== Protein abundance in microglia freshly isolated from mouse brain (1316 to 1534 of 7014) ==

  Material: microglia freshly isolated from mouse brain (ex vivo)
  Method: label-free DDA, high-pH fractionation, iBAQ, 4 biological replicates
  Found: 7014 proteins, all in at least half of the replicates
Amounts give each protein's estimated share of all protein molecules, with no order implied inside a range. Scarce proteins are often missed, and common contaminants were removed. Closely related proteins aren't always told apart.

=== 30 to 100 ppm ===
{"symbol": "Abce1", "protein_name": "ATP-binding cassette sub-family E member 1"}
{"symbol": "Acsf2", "protein_name": "Medium-chain acyl-CoA ligase ACSF2, mitochondrial"}
{"symbol": "Adk", "protein_name": "Adenosine kinase"}
{"symbol": "Aqp1", "protein_name": "Aquaporin-1"}
{"symbol": "Arrb2", "protein_name": "Beta-arrestin-2"}
{"symbol": "Baz1b", "protein_name": "Tyrosine-protein kinase BAZ1B"}
{"symbol": "Bbc3", "protein_name": "Bcl-2-binding component 3"}
{"symbol": "Bola1", "protein_name": "BolA-like protein 1"}
{"symbol": "Bzw1", "protein_name": "eIF5-mimic protein 2"}
{"symbol": "Cab39", "protein_name": "Calcium-binding protein 39"}
{"symbol": "Casp8", "protein_name": "Caspase-8"}
{"symbol": "Ccdc12", "protein_name": "Coiled-coil domain-containing protein 12"}
{"symbol": "Cd2ap", "protein_name": "CD2-associated protein"}
{"symbol": "Cd2bp2", "protein_name": "CD2 antigen cytoplasmic tail-binding protein 2"}
{"symbol": "Cdc73", "protein_name": "Parafibromin"}
{"symbol": "Chd2", "protein_name": "Chromodomain-helicase-DNA-binding protein 2"}
{"symbol": "Chlsn", "protein_name": "Cholesin"}
{"symbol": "Cisd2", "protein_name": "CDGSH iron-sulfur domain-containing protein 2"}
{"symbol": "Ckap4", "protein_name": "Cytoskeleton-associated protein 4"}
{"symbol": "Clasp2", "protein_name": "CLIP-associating protein 2"}
{"symbol": "Cnpy3", "protein_name": "Protein canopy homolog 3"}
{"symbol": "Comtd1", "protein_name": "Catechol O-methyltransferase domain-containing protein 1"}
{"symbol": "Copb1", "protein_name": "Coatomer subunit beta"}
{"symbol": "Cops8", "protein_name": "COP9 signalosome complex subunit 8"}
{"symbol": "Cox5a", "protein_name": "Cytochrome c oxidase subunit 5A, mitochondrial"}
{"symbol": "Cox7b", "protein_name": "Cytochrome c oxidase subunit 7B, mitochondrial"}
{"symbol": "Cpsf7", "protein_name": "Cleavage and polyadenylation specificity factor subunit 7"}
{"symbol": "Crkl", "protein_name": "Crk-like protein"}
{"symbol": "Csad", "protein_name": "Cysteine sulfinic acid decarboxylase"}
{"symbol": "Cstf3", "protein_name": "Cleavage stimulation factor subunit 3"}
{"symbol": "Ctcf", "protein_name": "Transcriptional repressor CTCF"}
{"symbol": "Ctnnbl1", "protein_name": "Beta-catenin-like protein 1"}
{"symbol": "Dctn3", "protein_name": "Dynactin subunit 3"}
{"symbol": "Ddah1", "protein_name": "N(G),N(G)-dimethylarginine dimethylaminohydrolase 1"}
{"symbol": "Ddx19a", "protein_name": "ATP-dependent RNA helicase DDX19A"}
{"symbol": "Dhdh", "protein_name": "Trans-1,2-dihydrobenzene-1,2-diol dehydrogenase"}
{"symbol": "Dhrs4", "protein_name": "Dehydrogenase/reductase SDR family member 4"}
{"symbol": "Dhrs7", "protein_name": "Dehydrogenase/reductase SDR family member 7"}
{"symbol": "Dis3", "protein_name": "Exosome complex exonuclease RRP44"}
{"symbol": "Dpp3", "protein_name": "Dipeptidyl peptidase 3"}
{"symbol": "Dync1h1", "protein_name": "Cytoplasmic dynein 1 heavy chain 1"}
{"symbol": "Eefsec", "protein_name": "Selenocysteine-specific elongation factor"}
{"symbol": "Eif3b", "protein_name": "Eukaryotic translation initiation factor 3 subunit B"}
{"symbol": "Eif3d", "protein_name": "Eukaryotic translation initiation factor 3 subunit D"}
{"symbol": "Eif3f", "protein_name": "Eukaryotic translation initiation factor 3 subunit F"}
{"symbol": "Eif3h", "protein_name": "Eukaryotic translation initiation factor 3 subunit H"}
{"symbol": "Eif3l", "protein_name": "Eukaryotic translation initiation factor 3 subunit L"}
{"symbol": "Eif4b", "protein_name": "Eukaryotic translation initiation factor 4B"}
{"symbol": "Eif5", "protein_name": "Eukaryotic translation initiation factor 5"}
{"symbol": "Eloa", "protein_name": "Elongin-A"}
{"symbol": "Emc2", "protein_name": "ER membrane protein complex subunit 2"}
{"symbol": "Emc8", "protein_name": "ER membrane protein complex subunit 8"}
{"symbol": "Eml4", "protein_name": "Echinoderm microtubule-associated protein-like 4"}
{"symbol": "Eno3", "protein_name": "Beta-enolase"}
{"symbol": "Eny2", "protein_name": "Transcription and mRNA export factor ENY2"}
{"symbol": "Ephx1", "protein_name": "Epoxide hydrolase 1"}
{"symbol": "Eprs1", "protein_name": "Bifunctional glutamate/proline--tRNA ligase"}
{"symbol": "Erp44", "protein_name": "Endoplasmic reticulum resident protein 44"}
{"symbol": "Etf1", "protein_name": "Eukaryotic peptide chain release factor subunit 1"}
{"symbol": "Exosc2", "protein_name": "Exosome complex component RRP4"}
{"symbol": "Exosc3", "protein_name": "Exosome complex component RRP40"}
{"symbol": "Exosc4", "protein_name": "Exosome complex component RRP41"}
{"symbol": "Exosc5", "protein_name": "Exosome complex component RRP46"}
{"symbol": "Exosc8", "protein_name": "Exosome complex component RRP43"}
{"symbol": "Exosc9", "protein_name": "Exosome complex component RRP45"}
{"symbol": "FAM120A", "protein_name": "Constitutive coactivator of PPAR-gamma-like protein 1"}
{"symbol": "Fam50a", "protein_name": "Protein FAM50A"}
{"symbol": "Fbxo22", "protein_name": "F-box only protein 22"}
{"symbol": "Fyb1", "protein_name": "FYN-binding protein 1"}
{"symbol": "Galk1", "protein_name": "Galactokinase"}
{"symbol": "Get3", "protein_name": "ATPase GET3"}
{"symbol": "Glg1", "protein_name": "Golgi apparatus protein 1"}
{"symbol": "Glrx3", "protein_name": "Glutaredoxin-3"}
{"symbol": "Gmppb", "protein_name": "Mannose-1-phosphate guanylyltransferase catalytic subunit beta"}
{"symbol": "Golga2", "protein_name": "Golgin subfamily A member 2"}
{"symbol": "Gosr2", "protein_name": "Golgi SNAP receptor complex member 2"}
{"symbol": "Gsdmd", "protein_name": "Gasdermin-D"}
{"symbol": "Gtf2a2", "protein_name": "Transcription initiation factor IIA subunit 2"}
{"symbol": "Gtf2f2", "protein_name": "General transcription factor IIF subunit 2"}
{"symbol": "H2ax", "protein_name": "Histone H2AX"}
{"symbol": "Hdgfl2", "protein_name": "Hepatoma-derived growth factor-related protein 2"}
{"symbol": "Hdhd2", "protein_name": "Haloacid dehalogenase-like hydrolase domain-containing protein 2"}
{"symbol": "Hexim1", "protein_name": "Protein HEXIM1"}
{"symbol": "Hnmt", "protein_name": "Histamine N-methyltransferase"}
{"symbol": "Hsd17b8", "protein_name": "(3R)-3-hydroxyacyl-CoA dehydrogenase"}
{"symbol": "Igbp1", "protein_name": "Immunoglobulin-binding protein 1"}
{"symbol": "Ilkap", "protein_name": "Integrin-linked kinase-associated serine/threonine phosphatase 2C"}
{"symbol": "Kdelr1", "protein_name": "ER lumen protein-retaining receptor 1"}
{"symbol": "Kif5b", "protein_name": "Kinesin-1 heavy chain"}
{"symbol": "Kpna1", "protein_name": "Importin subunit alpha-5"}
{"symbol": "Lage3", "protein_name": "EKC/KEOPS complex subunit Lage3"}
{"symbol": "Lamp2", "protein_name": "Lysosome-associated membrane glycoprotein 2"}
{"symbol": "Lamtor2", "protein_name": "Ragulator complex protein LAMTOR2"}
{"symbol": "Lpcat3", "protein_name": "Lysophospholipid acyltransferase 5"}
{"symbol": "Lpxn", "protein_name": "Leupaxin"}
{"symbol": "Lsm7", "protein_name": "U6 snRNA-associated Sm-like protein LSm7"}
{"symbol": "Magt1", "protein_name": "Dolichyl-diphosphooligosaccharide--protein glycosyltransferase subunit MAGT1"}
{"symbol": "Morf4l1", "protein_name": "Mortality factor 4-like protein 1"}
{"symbol": "Mtatp8", "protein_name": "ATP synthase F(0) complex subunit 8"}
{"symbol": "Mthfd1", "protein_name": "C-1-tetrahydrofolate synthase, cytoplasmic"}
{"symbol": "Myg1", "protein_name": "MYG1 exonuclease"}
{"symbol": "Myh11", "protein_name": "Myosin-11"}
{"symbol": "Naaa", "protein_name": "N-acylethanolamine-hydrolyzing acid amidase"}
{"symbol": "Nae1", "protein_name": "NEDD8-activating enzyme E1 regulatory subunit"}
{"symbol": "Ncbp3", "protein_name": "Nuclear cap-binding protein subunit 3"}
{"symbol": "Ncln", "protein_name": "BOS complex subunit NCLN"}
{"symbol": "Ndrg2", "protein_name": "Protein NDRG2"}
{"symbol": "Ndufa10", "protein_name": "NADH dehydrogenase [ubiquinone] 1 alpha subcomplex subunit 10, mitochondrial"}
{"symbol": "Ndufb11", "protein_name": "NADH dehydrogenase [ubiquinone] 1 beta subcomplex subunit 11, mitochondrial"}
{"symbol": "Ndufc2", "protein_name": "NADH dehydrogenase [ubiquinone] 1 subunit C2"}
{"symbol": "Ndufs2", "protein_name": "NADH dehydrogenase [ubiquinone] iron-sulfur protein 2, mitochondrial"}
{"symbol": "Ndufs3", "protein_name": "NADH dehydrogenase [ubiquinone] iron-sulfur protein 3, mitochondrial"}
{"symbol": "Ndufs7", "protein_name": "NADH dehydrogenase [ubiquinone] iron-sulfur protein 7, mitochondrial"}
{"symbol": "Necap2", "protein_name": "Adaptin ear-binding coat-associated protein 2"}
{"symbol": "Nfyc", "protein_name": "Nuclear transcription factor Y subunit gamma"}
{"symbol": "Nherf1", "protein_name": "Na(+)/H(+) exchange regulatory cofactor NHE-RF1"}
{"symbol": "Nmral1", "protein_name": "NmrA-like family domain-containing protein 1"}
{"symbol": "Nsun2", "protein_name": "RNA cytosine C(5)-methyltransferase NSUN2"}
{"symbol": "Nudt2", "protein_name": "Bis(5'-nucleosyl)-tetraphosphatase [asymmetrical]"}
{"symbol": "Nup153", "protein_name": "Nuclear pore complex protein Nup153"}
{"symbol": "Nup37", "protein_name": "Nucleoporin Nup37"}
{"symbol": "Nup54", "protein_name": "Nuclear pore complex protein Nup54"}
{"symbol": "Nup85", "protein_name": "Nuclear pore complex protein Nup85"}
{"symbol": "Nup98", "protein_name": "Nuclear pore complex protein Nup98-Nup96"}
{"symbol": "Otulinl", "protein_name": "Inactive ubiquitin thioesterase OTULINL"}
{"symbol": "P2ry13", "protein_name": "P2Y purinoceptor 13"}
{"symbol": "Padi2", "protein_name": "Protein-arginine deiminase type-2"}
{"symbol": "Paics", "protein_name": "Bifunctional phosphoribosylaminoimidazole carboxylase/phosphoribosylaminoimidazole succinocarboxamide synthetase"}
{"symbol": "Pald1", "protein_name": "Paladin"}
{"symbol": "Pfas", "protein_name": "Phosphoribosylformylglycinamidine synthase"}
{"symbol": "Pfdn2", "protein_name": "Prefoldin subunit 2"}
{"symbol": "Pfdn4", "protein_name": "Prefoldin subunit 4"}
{"symbol": "Pfn2", "protein_name": "Profilin-2"}
{"symbol": "Pld3", "protein_name": "5'-3' exonuclease PLD3"}
{"symbol": "Plpbp", "protein_name": "Pyridoxal phosphate homeostasis protein"}
{"symbol": "Pnpo", "protein_name": "Pyridoxine-5'-phosphate oxidase"}
{"symbol": "Polr2a", "protein_name": "DNA-directed RNA polymerase II subunit RPB1"}
{"symbol": "Polr2g", "protein_name": "DNA-directed RNA polymerase II subunit RPB7"}
{"symbol": "Polr2h", "protein_name": "DNA-directed RNA polymerases I, II, and III subunit RPABC3"}
{"symbol": "Polr2l", "protein_name": "DNA-directed RNA polymerases I, II, and III subunit RPABC5"}
{"symbol": "Ppa1", "protein_name": "Inorganic pyrophosphatase"}
{"symbol": "Ppa2", "protein_name": "Inorganic pyrophosphatase 2, mitochondrial"}
{"symbol": "Ppig", "protein_name": "Peptidyl-prolyl cis-trans isomerase G"}
{"symbol": "Ppp1r11", "protein_name": "E3 ubiquitin-protein ligase PPP1R11"}
{"symbol": "Ppp1r12a", "protein_name": "Protein phosphatase 1 regulatory subunit 12A"}
{"symbol": "Prkcb", "protein_name": "Protein kinase C beta type"}
{"symbol": "Prpf3", "protein_name": "U4/U6 small nuclear ribonucleoprotein Prp3"}
{"symbol": "Prpf4", "protein_name": "U4/U6 small nuclear ribonucleoprotein Prp4"}
{"symbol": "Prxl2a", "protein_name": "Peroxiredoxin-like 2A"}
{"symbol": "Pyhin1/Ifi214", "protein_name": "Pyrin and HIN domain-containing protein 1"}
{"symbol": "Rab31", "protein_name": "Ras-related protein Rab-31"}
{"symbol": "Rab35", "protein_name": "Ras-related protein Rab-35"}
{"symbol": "Rab8b", "protein_name": "Ras-related protein Rab-8B"}
{"symbol": "Rap2c", "protein_name": "Ras-related protein Rap-2c"}
{"symbol": "Rbm22", "protein_name": "Pre-mRNA-splicing factor RBM22"}
{"symbol": "Rdx", "protein_name": "Radixin"}
{"symbol": "Rhob", "protein_name": "Rho-related GTP-binding protein RhoB"}
{"symbol": "Rps19bp1", "protein_name": "Active regulator of SIRT1"}
{"symbol": "Rragc", "protein_name": "Ras-related GTP-binding protein C"}
{"symbol": "Sacm1l", "protein_name": "Phosphatidylinositol-3-phosphatase SAC1"}
{"symbol": "Sall1", "protein_name": "Sal-like protein 1"}
{"symbol": "Sap30l", "protein_name": "Histone deacetylase complex subunit SAP30L"}
{"symbol": "Sec11a", "protein_name": "Signal peptidase complex catalytic subunit SEC11A"}
{"symbol": "Selenbp1", "protein_name": "Methanethiol oxidase"}
{"symbol": "Septin8", "protein_name": "Septin-8"}
{"symbol": "Sfxn1", "protein_name": "Sideroflexin-1"}
{"symbol": "Sfxn3", "protein_name": "Sideroflexin-3"}
{"symbol": "Sh3bp1", "protein_name": "SH3 domain-binding protein 1"}
{"symbol": "Skic8", "protein_name": "Superkiller complex protein 8"}
{"symbol": "Slc29a3", "protein_name": "Equilibrative nucleoside transporter 3"}
{"symbol": "Slc31a1", "protein_name": "High affinity copper uptake protein 1"}
{"symbol": "Slc6a11", "protein_name": "Sodium- and chloride-dependent GABA transporter 3"}
{"symbol": "Slc7a8", "protein_name": "Large neutral amino acids transporter small subunit 2"}
{"symbol": "Sltm", "protein_name": "SAFB-like transcription modulator"}
{"symbol": "Smad3", "protein_name": "Mothers against decapentaplegic homolog 3"}
{"symbol": "Smchd1", "protein_name": "Structural maintenance of chromosomes flexible hinge domain-containing protein 1"}
{"symbol": "Snx1", "protein_name": "Sorting nexin-1"}
{"symbol": "Snx6", "protein_name": "Sorting nexin-6"}
{"symbol": "Son", "protein_name": "Protein SON"}
{"symbol": "Specc1", "protein_name": "Cytospin-B"}
{"symbol": "Srp54", "protein_name": "Signal recognition particle subunit SRP54"}
{"symbol": "Ssbp1", "protein_name": "Single-stranded DNA-binding protein, mitochondrial"}
{"symbol": "Stag2", "protein_name": "Cohesin subunit SA-2"}
{"symbol": "Stam2", "protein_name": "Signal transducing adapter molecule 2"}
{"symbol": "Syngr1", "protein_name": "Synaptogyrin-1"}
{"symbol": "Thap11", "protein_name": "THAP domain-containing protein 11"}
{"symbol": "Thoc1", "protein_name": "THO complex subunit 1"}
{"symbol": "Thoc6", "protein_name": "THO complex subunit 6 homolog"}
{"symbol": "Thoc7", "protein_name": "THO complex subunit 7 homolog"}
{"symbol": "Tmco1", "protein_name": "Calcium load-activated calcium channel"}
{"symbol": "Tmem43", "protein_name": "Transmembrane protein 43"}
{"symbol": "Tmx1", "protein_name": "Thioredoxin-related transmembrane protein 1"}
{"symbol": "Tpm1", "protein_name": "Tropomyosin alpha-1 chain"}
{"symbol": "Trmt2a", "protein_name": "tRNA (uracil-5-)-methyltransferase homolog A"}
{"symbol": "Tst", "protein_name": "Thiosulfate sulfurtransferase"}
{"symbol": "Tuba1a", "protein_name": "Tubulin alpha-1A chain"}
{"symbol": "Tubb4a", "protein_name": "Tubulin beta-4A chain"}
{"symbol": "Twf1", "protein_name": "Twinfilin-1"}
{"symbol": "Uba3", "protein_name": "NEDD8-activating enzyme E1 catalytic subunit"}
{"symbol": "Ubap2l", "protein_name": "Ubiquitin-associated protein 2-like"}
{"symbol": "Ube2d3", "protein_name": "Ubiquitin-conjugating enzyme E2 D3"}
{"symbol": "Ublcp1", "protein_name": "Ubiquitin-like domain-containing CTD phosphatase 1"}
{"symbol": "Ubxn7", "protein_name": "UBX domain-containing protein 7"}
{"symbol": "Ufc1", "protein_name": "Ubiquitin-fold modifier-conjugating enzyme 1"}
{"symbol": "Ufm1", "protein_name": "Ubiquitin-fold modifier 1"}
{"symbol": "Unc93b1", "protein_name": "Protein unc-93 homolog B1"}
{"symbol": "Upf1", "protein_name": "Regulator of nonsense transcripts 1"}
{"symbol": "Usp14", "protein_name": "Ubiquitin carboxyl-terminal hydrolase 14"}
{"symbol": "Usp39", "protein_name": "Ubiquitin carboxyl-terminal hydrolase 39"}
{"symbol": "Usp7", "protein_name": "Ubiquitin carboxyl-terminal hydrolase 7"}
{"symbol": "Vti1b", "protein_name": "Vesicle transport through interaction with t-SNAREs homolog 1B"}
{"symbol": "Wbp11", "protein_name": "WW domain-binding protein 11"}
{"symbol": "Yipf5", "protein_name": "Protein YIPF5"}
{"symbol": "Zfpl1", "protein_name": "Zinc finger protein-like 1"}
{"symbol": "Zmat2", "protein_name": "Zinc finger matrin-type protein 2"}
{"symbol": "Znf326", "protein_name": "DBIRD complex subunit ZNF326"}
{"symbol": "Znf385a", "protein_name": "Zinc finger protein 385A"}
{"symbol": "Znf593", "protein_name": "Zinc finger protein 593"}
{"symbol": "Znf691", "protein_name": "Zinc finger protein 691"}